Title: TG 26:0_18:1_18:1

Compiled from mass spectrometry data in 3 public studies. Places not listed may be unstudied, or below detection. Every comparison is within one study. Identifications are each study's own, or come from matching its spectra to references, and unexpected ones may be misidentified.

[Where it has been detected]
HCT116 spheroids (Homo sapiens); 1 study
HT-29 spheroids (Homo sapiens); 1 study
liver (Mus musculus); 1 study
adipose tissue (Mus musculus); 1 study

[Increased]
hepatocyte-specific Fitm2 knockout vs floxed control [liver of chow-fed mice]: 2.3x (n=5)